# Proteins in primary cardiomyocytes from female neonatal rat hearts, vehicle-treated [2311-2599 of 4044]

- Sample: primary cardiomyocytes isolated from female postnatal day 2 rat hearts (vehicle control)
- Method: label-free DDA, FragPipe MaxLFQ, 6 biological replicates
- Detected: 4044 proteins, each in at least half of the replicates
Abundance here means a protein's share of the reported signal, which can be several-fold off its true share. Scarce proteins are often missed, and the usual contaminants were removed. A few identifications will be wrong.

| rank | gene name | name | share (ppm) | found in |
| --- | --- | --- | --- | --- |
| 2311 | Impa1 | Inositol-1-monophosphatase | 38 | 5/6 |
| 2312 | Nid2 | Nidogen-2 | 38 | 5/6 |
| 2313 | Cd2bp2 | CD2 antigen cytoplasmic tail-binding protein 2 | 38 | 5/6 |
| 2314 | Mpi | Mannose-6-phosphate isomerase | 38 | 5/6 |
| 2315 | Larp4b | La ribonucleoprotein domain family, member 5 (Predicted), isoform CRA_a | 38 | 6/6 |
| 2316 | Rnpep | Aminopeptidase B | 38 | 5/6 |
| 2317 | Gabarapl2 | Gamma-aminobutyric acid receptor-associated protein-like 2 | 38 | 4/6 |
| 2318 | Tbcc | Tubulin-specific chaperone C | 38 | 5/6 |
| 2319 | Gfus | GDP-L-fucose synthase | 38 | 5/6 |
| 2320 | Nup98 | Nuclear pore complex protein Nup98-Nup96 | 38 | 5/6 |
| 2321 | LOC314251 | Spectrin beta chain | 38 | 5/6 |
| 2322 | Eml2 | Echinoderm microtubule associated protein like 2, isoform CRA_a | 38 | 6/6 |
| 2323 | Ebna1bp2 | EBNA1 binding protein 2 | 38 | 5/6 |
| 2324 | RGD1560358_predicted | Cell division cycle and apoptosis regulator protein 1 | 38 | 6/6 |
| 2325 | Tubb2b | Tubulin beta chain | 38 | 6/6 |
| 2326 | rCG_37964 | DBIRD complex subunit ZNF326 | 38 | 5/6 |
| 2327 | Ddx25 | RNA helicase | 38 | 5/6 |
| 2328 | Faf2 | FAS-associated factor 2 | 38 | 6/6 |
| 2329 | Ctbp2 | C-terminal-binding protein 2 | 38 | 5/6 |
| 2330 | Htatsf1 | 17S U2 SnRNP complex component HTATSF1 | 38 | 6/6 |
| 2331 | rCG_37168 | RCG37168 | 38 | 5/6 |
| 2332 | Ykt6 | Synaptobrevin homolog YKT6 | 38 | 6/6 |
| 2333 | rCG_63477 | Phospholipid scramblase | 38 | 4/6 |
| 2334 | Ckap5 | Cytoskeleton-associated protein 5 | 38 | 5/6 |
| 2335 | Ostc | Oligosaccharyltransferase complex subunit OSTC | 37 | 3/6 |
| 2336 | Naa20 | N-alpha-acetyltransferase 20 | 37 | 5/6 |
| 2337 | Ndufaf7 | Protein arginine methyltransferase NDUFAF7 | 37 | 5/6 |
| 2338 | Rcc1 | Regulator of chromosome condensation | 37 | 5/6 |
| 2339 | Arhgef17_predicted | Rho guanine nucleotide exchange factor (GEF) 17 (Predicted), isoform CRA_a | 37 | 5/6 |
| 2340 | Commd6 | COMM domain-containing protein 6 | 37 | 5/6 |
| 2341 | C10h5orf15 | Similar to HTGN29 protein keratinocytes associated transmembrane protein 2, isoform CRA_a | 37 | 5/6 |
| 2342 | Sirt2 | NAD-dependent protein deacetylase | 37 | 6/6 |
| 2343 | Nop10 | H/ACA ribonucleoprotein complex subunit 3 | 37 | 5/6 |
| 2344 | Bak1 | Bcl-2 homologous antagonist/killer | 37 | 5/6 |
| 2345 | Nsun2 | tRNA (cytosine(34)-C(5))-methyltransferase | 37 | 6/6 |
| 2346 | Strn3 | Striatin, calmodulin binding protein 3 | 37 | 6/6 |
| 2347 | Chordc1 | Cysteine and histidine-rich domain-containing protein 1 | 37 | 4/6 |
| 2348 | Cpe | Carboxypeptidase E, isoform CRA_b | 37 | 5/6 |
| 2349 | Tomm6 | RCG43475 | 37 | 3/6 |
| 2350 | Chmp6 | Chromatin modifying protein 6 (Predicted) | 37 | 6/6 |
| 2351 | Cox4i2 | Cytochrome c oxidase subunit 4 | 37 | 4/6 |
| 2352 | Eif2b5 | Translation initiation factor eIF2B subunit epsilon | 37 | 5/6 |
| 2353 | Hcls1 | Hematopoietic lineage cell-specific protein | 37 | 5/6 |
| 2354 | Cpox | Oxygen-dependent coproporphyrinogen-III oxidase, mitochondrial | 37 | 5/6 |
| 2355 | Nsf | Vesicle-fusing ATPase | 37 | 5/6 |
| 2356 | Col5a2 | Procollagen, type V, alpha 2 | 37 | 5/6 |
| 2357 | rCG_56075 | RCG56075 | 37 | 5/6 |
| 2358 | rCG_59969 | RCG59969 | 37 | 5/6 |
| 2359 | Armc6 | Armadillo repeat-containing protein 6 | 37 | 5/6 |
| 2360 | Ncln | Nicalin | 37 | 6/6 |
| 2361 | Fads3 | Fatty acid desaturase 3 | 37 | 6/6 |
| 2362 | Popdc2 | RCG52925, isoform CRA_b | 37 | 5/6 |
| 2363 | Polr2c | DNA-directed RNA polymerase II subunit RPB3 | 37 | 6/6 |
| 2364 | Pcyt2 | Ethanolamine-phosphate cytidylyltransferase | 37 | 5/6 |
| 2365 | rCG_51484 | Short coiled-coil protein | 37 | 5/6 |
| 2366 | Epb41l3 | Erythrocyte protein band 4.1-like 3, isoform CRA_e | 36 | 5/6 |
| 2367 | Znrd2 | Mammary tumor virus receptor 2, isoform CRA_a | 36 | 5/6 |
| 2368 | Fam98a | Similar to RIKEN cDNA 2810405J04 | 36 | 5/6 |
| 2369 | Rilpl1 | RILP-like protein 1 | 36 | 6/6 |
| 2370 | Gfpt1 | Glutamine--fructose-6-phosphate aminotransferase [isomerizing] 1 | 36 | 5/6 |
| 2371 | Rbfox2 | RNA binding protein fox-1 homolog | 36 | 5/6 |
| 2372 | Aldh16a1 | Aldehyde dehydrogenase family 16 member A1 | 36 | 5/6 |
| 2373 | Nt5c | RCG34032 | 36 | 3/6 |
| 2374 | rCG_27651 | RCG27651 | 36 | 5/6 |
| 2375 | Tm9sf4 | Transmembrane 9 superfamily member | 36 | 5/6 |
| 2376 | Armc1 | Armadillo repeat-containing protein 1 | 36 | 5/6 |
| 2377 | Eif4g3 | Eukaryotic translation initiation factor 4 gamma, 3 (Predicted), isoform CRA_a | 36 | 5/6 |
| 2378 | Cops5 | COP9 signalosome complex subunit 5 | 36 | 4/6 |
| 2379 | Tial1 | Nucleolysin TIAR | 36 | 5/6 |
| 2380 | Spart | Spartin | 36 | 6/6 |
| 2381 | Lactb | Serine beta-lactamase-like protein LACTB, mitochondrial | 36 | 5/6 |
| 2382 | Epb41 | Protein 4.1 | 36 | 5/6 |
| 2383 | rCG_57035 | Signal recognition particle subunit SRP72 | 36 | 5/6 |
| 2384 | Abraxas2 | Similar to KIAA0157 gene product is novel. (Predicted), isoform CRA_b | 36 | 6/6 |
| 2385 | rCG_54426 | RCG54426 | 36 | 5/6 |
| 2386 | Ccar2 | Similar to 2610301G19Rik protein (Predicted) | 36 | 5/6 |
| 2387 | Rab5b | small monomeric GTPase | 36 | 3/6 |
| 2388 | Gabpa | GA-binding protein alpha chain | 36 | 5/6 |
| 2389 | Bnip1 | RCG32655, isoform CRA_b | 36 | 5/6 |
| 2390 | Tmem38a | Trimeric intracellular cation channel type A | 36 | 5/6 |
| 2391 | Mxra7 | RCG35588 | 36 | 5/6 |
| 2392 | Bcap29 | B-cell receptor-associated protein | 36 | 5/6 |
| 2393 | Pc | Pyruvate carboxylase | 36 | 5/6 |
| 2394 | Atp6v1h | V-type proton ATPase subunit H | 36 | 6/6 |
| 2395 | LOC652956 | p55 protein, isoform CRA_a | 36 | 5/6 |
| 2396 | Mrps15 | Small ribosomal subunit protein uS15m | 36 | 5/6 |
| 2397 | Rab13 | Ras-related protein Rab-13 | 36 | 5/6 |
| 2398 | Dpy30 | Protein dpy-30 homolog | 36 | 5/6 |
| 2399 | Usp10 | Ubiquitin carboxyl-terminal hydrolase | 35 | 3/6 |
| 2400 | Tsc22d2 | Similar to TSC22 domain family protein 2 (TSC22-related-inducible leucine zipper protein 4) | 35 | 5/6 |
| 2401 | Sirt5 | NAD-dependent protein deacylase sirtuin-5, mitochondrial | 35 | 5/6 |
| 2402 | Cad | Multifunctional protein CAD | 35 | 5/6 |
| 2403 | Mob4 | MOB-like protein phocein | 35 | 5/6 |
| 2404 | Rmdn3 | Regulator of microtubule dynamics protein 3 | 35 | 5/6 |
| 2405 | Serpinb9 | RCG43931 | 35 | 5/6 |
| 2406 | Arpc1a | Actin-related protein 2/3 complex subunit | 35 | 5/6 |
| 2407 | RGD1309929 | Protein MEMO1 | 35 | 4/6 |
| 2408 | Golph3 | Golgi phosphoprotein 3 | 35 | 4/6 |
| 2409 | Rab9a | small monomeric GTPase | 35 | 5/6 |
| 2410 | Esam | Endothelial cell adhesion molecule | 35 | 6/6 |
| 2411 | Sdcbp | Syndecan binding protein, isoform CRA_a | 35 | 5/6 |
| 2412 | Kras | small monomeric GTPase | 35 | 3/6 |
| 2413 | Sec24d | SEC24 related gene family, member D (S. cerevisiae) (Predicted), isoform CRA_a | 35 | 5/6 |
| 2414 | RGD1305441 | Cleavage and polyadenylation specificity factor subunit 7 | 35 | 5/6 |
| 2415 | Cacna2d2 | Calcium channel, voltage-dependent, alpha 2/delta subunit 2 | 35 | 5/6 |
| 2416 | Inpp1 | Inositol polyphosphate 1-phosphatase | 35 | 5/6 |
| 2417 | rCG_60109 | RCG60109 | 35 | 5/6 |
| 2418 | Rpa2 | Replication protein A 32 kDa subunit | 35 | 5/6 |
| 2419 | Mrc1 | Macrophage mannose receptor 1 | 35 | 5/6 |
| 2420 | Rhot1 | Mitochondrial Rho GTPase | 35 | 5/6 |
| 2421 | Ramac | Similar to RIKEN cDNA 2610204K14 | 35 | 4/6 |
| 2422 | Sec23ip | SEC23-interacting protein | 35 | 5/6 |
| 2423 | Ap3b1 | AP-3 complex subunit beta | 35 | 5/6 |
| 2424 | Prkab1 | 5'-AMP-activated protein kinase subunit beta-1 | 35 | 4/6 |
| 2425 | Mrpl38 | Mitochondrial ribosomal protein L38, isoform CRA_a | 35 | 5/6 |
| 2426 | Tm9sf2 | Transmembrane 9 superfamily member | 35 | 5/6 |
| 2427 | RGD1565536_predicted | Uncharacterized protein RGD1565536_predicted | 35 | 6/6 |
| 2428 | Asph_predicted | Aspartyl/asparaginyl beta-hydroxylase | 35 | 4/6 |
| 2429 | Supt5h | Transcription elongation factor SPT5 | 35 | 5/6 |
| 2430 | Nck1 | Cytoplasmic protein | 35 | 5/6 |
| 2431 | rCG_34859 | Complex III assembly factor LYRM7 | 35 | 3/6 |
| 2432 | Coa6 | Cytochrome c oxidase assembly factor 6 homolog | 35 | 6/6 |
| 2433 | rCG_30778 | Protein archease | 35 | 4/6 |
| 2434 | Stx11 | Syntaxin-11 | 34 | 5/6 |
| 2435 | Prrc2b | Similar to HLA-B associated transcript-2 isoform a | 34 | 6/6 |
| 2436 | Asah1 | ceramidase | 34 | 4/6 |
| 2437 | Cul1 | Cullin-1 | 34 | 5/6 |
| 2438 | Sfxn3 | Sideroflexin-3 | 34 | 5/6 |
| 2439 | Gphn | Gephyrin | 34 | 6/6 |
| 2440 | Gatc | Glutamyl-tRNA(Gln) amidotransferase subunit C, mitochondrial | 34 | 4/6 |
| 2441 | Ctnnbl1 | Beta-catenin-like protein 1 | 34 | 6/6 |
| 2442 | Setd7 | Histone-lysine N-methyltransferase SETD7 | 34 | 5/6 |
| 2443 | RGD1306148_predicted | Similar to KIAA0368 (Predicted) | 34 | 6/6 |
| 2444 | Ppp3cb | Serine/threonine-protein phosphatase | 34 | 4/6 |
| 2445 | Speg | Striated muscle-specific serine/threonine-protein kinase | 34 | 5/6 |
| 2446 | Svil_predicted | Supervillin (Predicted), isoform CRA_c | 34 | 6/6 |
| 2447 | Npc1 | RCG41239 | 34 | 6/6 |
| 2448 | Nisch | Nischarin | 34 | 5/6 |
| 2449 | Stat1 | Signal transducer and activator of transcription | 34 | 5/6 |
| 2450 | Rab12 | Ras-related protein Rab-12 | 34 | 5/6 |
| 2451 | Slc44a2 | Choline transporter-like protein | 34 | 5/6 |
| 2452 | Vamp4 | Vesicle-associated membrane protein 4 | 34 | 5/6 |
| 2453 | Nfkb2 | Nuclear factor NF-kappa-B p100 subunit | 34 | 6/6 |
| 2454 | RGD1307433 | FAM192A/Fyv6 N-terminal domain-containing protein | 34 | 5/6 |
| 2455 | Eif2b4 | Translation initiation factor eIF2B subunit delta | 34 | 6/6 |
| 2456 | Cyfip1 | Cytoplasmic FMR1-interacting protein | 34 | 6/6 |
| 2457 | Slc1a4 | Amino acid transporter | 34 | 5/6 |
| 2458 | rCG_46625 | Isochorismatase domain-containing protein 1 | 34 | 3/6 |
| 2459 | Snf8 | Vacuolar-sorting protein SNF8 | 34 | 5/6 |
| 2460 | Tmem33 | Transmembrane protein 33, isoform CRA_c | 34 | 5/6 |
| 2461 | Ptpn12 | Tyrosine-protein phosphatase non-receptor type 12 | 34 | 5/6 |
| 2462 | Kpna6 | Karyopherin (Importin) alpha 6 | 34 | 5/6 |
| 2463 | Dda1 | DET1- and DDB1-associated protein 1 | 34 | 5/6 |
| 2464 | Sfxn1 | Sidoreflexin | 34 | 5/6 |
| 2465 | Aacs | Acetoacetyl-CoA synthetase | 34 | 5/6 |
| 2466 | Car14 | carbonic anhydrase | 34 | 5/6 |
| 2467 | Lsm1 | U6 snRNA-associated Sm-like protein LSm1 | 34 | 4/6 |
| 2468 | Igfbp7 | Insulin-like growth factor-binding protein 7 | 34 | 4/6 |
| 2469 | Htra2 | Serine protease HTRA2, mitochondrial | 33 | 4/6 |
| 2470 | rCG_55184 | RCG55184, isoform CRA_a | 33 | 5/6 |
| 2471 | Smc3 | Structural maintenance of chromosomes protein | 33 | 6/6 |
| 2472 | Lactb2 | Lactamase, beta 2 | 33 | 4/6 |
| 2473 | Snap91 | Clathrin coat assembly protein AP180 | 33 | 6/6 |
| 2474 | Nup58 | Nucleoporin like 1, isoform CRA_b | 33 | 4/6 |
| 2475 | Mcm6 | DNA replication licensing factor MCM6 | 33 | 6/6 |
| 2476 | Cdc34 | E2 ubiquitin-conjugating enzyme | 33 | 5/6 |
| 2477 | Prkcd | Protein kinase C delta type | 33 | 4/6 |
| 2478 | Hip1r | Huntingtin-interacting protein 1-related protein | 33 | 5/6 |
| 2479 | rCG_50939 | RCG50939, isoform CRA_a | 33 | 5/6 |
| 2480 | Cox15 | COX15 homolog, cytochrome c oxidase assembly protein (Yeast), isoform CRA_a | 33 | 5/6 |
| 2481 | Sorbs3 | Vinexin | 33 | 5/6 |
| 2482 | Glrx | Glutaredoxin-1 | 33 | 6/6 |
| 2483 | Leng1 | Leukocyte receptor cluster (LRC) member 1 (Predicted) | 33 | 4/6 |
| 2484 | Glrx2 | Glutaredoxin-2, mitochondrial | 33 | 3/6 |
| 2485 | Hnrpll_predicted | Heterogeneous nuclear ribonucleoprotein L-like (Predicted), isoform CRA_b | 33 | 4/6 |
| 2486 | Ddost | Dolichyl-diphosphooligosaccharide--protein glycosyltransferase 48 kDa subunit | 33 | 3/6 |
| 2487 | Zc3h18 | Conserved nuclear protein Nhn1, isoform CRA_a | 33 | 5/6 |
| 2488 | rCG_24868 | Signal peptidase complex catalytic subunit SEC11 | 33 | 5/6 |
| 2489 | Prpf8 | Pre-mRNA-processing-splicing factor 8 | 33 | 6/6 |
| 2490 | Pptc7 | Protein phosphatase | 33 | 5/6 |
| 2491 | Comtd1 | Catechol-O-methyltransferase domain containing 1 (Predicted), isoform CRA_a | 33 | 5/6 |
| 2492 | rCG_29130 | Afadin | 33 | 6/6 |
| 2493 | Isca1 | Iron-sulfur cluster assembly 1 homolog, mitochondrial | 33 | 4/6 |
| 2494 | Csnk1a1 | Casein kinase I isoform alpha | 33 | 6/6 |
| 2495 | Aldh18a1 | Delta-1-pyrroline-5-carboxylate synthase | 33 | 5/6 |
| 2496 | Limch1 | RCG56941 | 33 | 4/6 |
| 2497 | RGD1310139_predicted | non-specific serine/threonine protein kinase | 33 | 5/6 |
| 2498 | Mrps21 | Mitochondrial ribosomal protein S21 (Predicted), isoform CRA_a | 33 | 6/6 |
| 2499 | Add1 | Alpha-adducin | 33 | 6/6 |
| 2500 | Pf4 | Multifunctional fusion protein | 33 | 5/6 |
| 2501 | rCG_49036 | RCG49036 | 33 | 4/6 |
| 2502 | Manbal | Mannosidase, beta A, lysosomal-like | 33 | 6/6 |
| 2503 | Usp19 | Ubiquitin carboxyl-terminal hydrolase 19 | 33 | 5/6 |
| 2504 | Ppp2r5e | Serine/threonine-protein phosphatase 2A 56 kDa regulatory subunit | 33 | 5/6 |
| 2505 | Plod1 | Procollagen-lysine,2-oxoglutarate 5-dioxygenase 1 | 32 | 5/6 |
| 2506 | Brd4 | Bromodomain containing 4, isoform CRA_a | 32 | 5/6 |
| 2507 | Rabif | Guanine nucleotide exchange factor MSS4 | 32 | 3/6 |
| 2508 | Leprel1 | procollagen-proline 3-dioxygenase | 32 | 5/6 |
| 2509 | Junb | Transcription factor JunB | 32 | 5/6 |
| 2510 | Aven | Apoptosis, caspase activation inhibitor (Predicted), isoform CRA_a | 32 | 5/6 |
| 2511 | Micall1 | MICAL-like protein 1 | 32 | 5/6 |
| 2512 | rCG_36638 | RCG36638, isoform CRA_a | 32 | 4/6 |
| 2513 | Mthfd1l | Monofunctional C1-tetrahydrofolate synthase, mitochondrial | 32 | 5/6 |
| 2514 | Zfp830 | Zinc finger protein 830 | 32 | 5/6 |
| 2515 | Mrpl34 | Large ribosomal subunit protein bL34m | 32 | 3/6 |
| 2516 | Emc6 | ER membrane protein complex subunit 6 | 32 | 4/6 |
| 2517 | Card19 | Caspase recruitment domain-containing protein 19 | 32 | 5/6 |
| 2518 | Ccs | Copper chaperone for superoxide dismutase | 32 | 5/6 |
| 2519 | Bsdc1 | Similar to RIKEN cDNA 1110063F24 (Predicted) | 32 | 5/6 |
| 2520 | Prpsap2 | Phosphoribosyl pyrophosphate synthase-associated protein 2 | 32 | 4/6 |
| 2521 | rCG_57079 | RCG57079, isoform CRA_b | 32 | 5/6 |
| 2522 | RGD1564216_predicted | Similar to Myoferlin (Fer-1 like protein 3) (Predicted) | 32 | 5/6 |
| 2523 | Xrn2 | 5'-3' exoribonuclease | 32 | 4/6 |
| 2524 | Ptges | Prostaglandin E synthase | 32 | 5/6 |
| 2525 | Nhlrc2 | NHL repeat-containing protein 2 | 32 | 5/6 |
| 2526 | Rhog | Rho-related GTP-binding protein RhoG | 32 | 5/6 |
| 2527 | Myl7 | Myosin, light polypeptide 7, regulatory (Predicted), isoform CRA_a | 32 | 4/6 |
| 2528 | Pdxdc1 | Pyridoxal-dependent decarboxylase domain-containing protein 1 | 32 | 6/6 |
| 2529 | Ccdc93 | Coiled-coil domain-containing protein 93 | 32 | 5/6 |
| 2530 | Peak1 | Inactive tyrosine-protein kinase PEAK1 | 32 | 6/6 |
| 2531 | Lclat1 | Similar to lysocardiolipin acyltransferase isoform 1 (Predicted) | 32 | 5/6 |
| 2532 | Acsl4 | long-chain-fatty-acid--CoA ligase | 32 | 5/6 |
| 2533 | Uprt | Uracil phosphoribosyltransferase homolog | 32 | 4/6 |
| 2534 | Ube2b | E2 ubiquitin-conjugating enzyme | 32 | 3/6 |
| 2535 | Ccl2 | C-C motif chemokine | 32 | 4/6 |
| 2536 | Fkbp5 | peptidylprolyl isomerase | 32 | 6/6 |
| 2537 | Ppig | peptidylprolyl isomerase | 32 | 5/6 |
| 2538 | Gbf1 | Golgi-specific brefeldin A-resistance guanine nucleotide exchange factor 1 | 32 | 5/6 |
| 2539 | Gsk3b | Glycogen synthase kinase-3 beta | 32 | 5/6 |
| 2540 | Mrpl47 | Large ribosomal subunit protein uL29m | 32 | 5/6 |
| 2541 | Ube2g1 | Ubiquitin-conjugating enzyme E2 G1 | 32 | 4/6 |
| 2542 | Ppil3 | Peptidyl-prolyl cis-trans isomerase | 32 | 4/6 |
| 2543 | Sumf1 | Formylglycine-generating enzyme | 31 | 6/6 |
| 2544 | Prss23 | Serine protease 23 | 31 | 5/6 |
| 2545 | Me2 | Malic enzyme | 31 | 6/6 |
| 2546 | Pycard | Apoptosis-associated speck-like protein containing a CARD | 31 | 5/6 |
| 2547 | LOC295241 | Metaxin | 31 | 6/6 |
| 2548 | Stx16_predicted | Syntaxin 16 (Predicted), isoform CRA_a | 31 | 5/6 |
| 2549 | Rab4b | Ras-related protein Rab-4 | 31 | 6/6 |
| 2550 | Hax1 | HCLS1-associated protein X-1 | 31 | 4/6 |
| 2551 | Col15a1 | Collagen alpha-1(XV) chain | 31 | 5/6 |
| 2552 | Gstk1 | Glutathione S-transferase kappa | 31 | 4/6 |
| 2553 | Rab32 | Ras-related protein Rab | 31 | 4/6 |
| 2554 | Ddx59 | Probable ATP-dependent RNA helicase DDX59 | 31 | 4/6 |
| 2555 | Vamp7 | Vesicle-associated membrane protein 7 | 31 | 5/6 |
| 2556 | Bloc1s1 | Biogenesis of lysosome-related organelles complex 1 subunit 1 | 31 | 5/6 |
| 2557 | Enoph1 | Enolase-phosphatase E1 | 31 | 6/6 |
| 2558 | Cd48 | CD48 antigen | 31 | 4/6 |
| 2559 | Ripk2 | Receptor-interacting serine/threonine-protein kinase 2 | 31 | 5/6 |
| 2560 | rCG_44328 | RCG44328, isoform CRA_a | 31 | 5/6 |
| 2561 | rCG_50742 | RCG50742 | 31 | 5/6 |
| 2562 | rCG_38177 | RCG38177, isoform CRA_a | 31 | 3/6 |
| 2563 | Erap1 | Aminopeptidase | 31 | 5/6 |
| 2564 | Rfc4 | Replication factor C subunit 4 | 31 | 5/6 |
| 2565 | Slc20a2 | Phosphate transporter | 31 | 5/6 |
| 2566 | Ssrp1 | FACT complex subunit SSRP1 | 31 | 4/6 |
| 2567 | Tmem256 | Transmembrane protein 256 | 31 | 4/6 |
| 2568 | Rps6ka3 | Ribosomal protein S6 kinase | 31 | 5/6 |
| 2569 | Nfyc | Nuclear transcription factor Y subunit gamma | 31 | 5/6 |
| 2570 | Mcm2_predicted | DNA replication licensing factor MCM2 | 31 | 6/6 |
| 2571 | Phyh | Phytanoyl-CoA dioxygenase, peroxisomal | 31 | 5/6 |
| 2572 | Baiap2 | BAR/IMD domain-containing adapter protein 2 | 31 | 5/6 |
| 2573 | Fip1l1 | Pre-mRNA 3'-end-processing factor FIP1 | 30 | 5/6 |
| 2574 | Chmp2a | Similar to RIKEN cDNA 1500016L11 (Predicted), isoform CRA_c | 30 | 5/6 |
| 2575 | Golph4 | Golgi phosphoprotein 4, isoform CRA_a | 30 | 6/6 |
| 2576 | Ehbp1l1 | RCG47454, isoform CRA_a | 30 | 6/6 |
| 2577 | Gpc4 | Glypican 4 | 30 | 4/6 |
| 2578 | Stk3 | Serine/threonine-protein kinase 3 | 30 | 6/6 |
| 2579 | Zfr | Zinc finger RNA-binding protein | 30 | 4/6 |
| 2580 | Niban1 | Niban protein | 30 | 5/6 |
| 2581 | Pelp1 | Proline-, glutamic acid- and leucine-rich protein 1 | 30 | 5/6 |
| 2582 | rCG_44547 | RCG44547 | 30 | 5/6 |
| 2583 | Agpat3 | 1-acylglycerol-3-phosphate O-acyltransferase 3 (Predicted), isoform CRA_b | 30 | 5/6 |
| 2584 | Sap30bp | SAP30 binding protein | 30 | 5/6 |
| 2585 | rCG_42778 | Aminoacyl tRNA synthase complex-interacting multifunctional protein 2 | 30 | 5/6 |
| 2586 | Cnot1 | CCR4-NOT transcription complex subunit 1 | 30 | 5/6 |
| 2587 | Hspa13 | Heat shock 70 kDa protein 13 | 30 | 5/6 |
| 2588 | Mrpl55 | Mitochondrial ribosomal protein L55 (Predicted), isoform CRA_a | 30 | 5/6 |
| 2589 | C3orf6h | C3orf6 protein homolog (Human), isoform CRA_a | 30 | 6/6 |
| 2590 | Ptrh1 | peptidyl-tRNA hydrolase | 30 | 5/6 |
| 2591 | Luc7l | LUC7-like (S. cerevisiae), isoform CRA_b | 30 | 6/6 |
| 2592 | rCG_60057 | ADP-ribosylation factor GTPase-activating protein 3 | 30 | 5/6 |
| 2593 | Commd2 | COMM domain containing 2 (Predicted), isoform CRA_c | 30 | 5/6 |
| 2594 | Ccdc167 | Coiled-coil domain-containing protein 167 | 30 | 4/6 |
| 2595 | Prpf6 | Pre-mRNA-processing factor 6 | 30 | 6/6 |
| 2596 | Arhgef2 | Rho guanine nucleotide exchange factor 2 | 30 | 5/6 |
| 2597 | Ap1g1 | AP-1 complex subunit gamma | 30 | 5/6 |
| 2598 | Mrpl32 | Large ribosomal subunit protein bL32m | 30 | 5/6 |
| 2599 | Vti1a | Vesicle transport through interaction with t-SNAREs homolog 1A | 30 | 6/6 |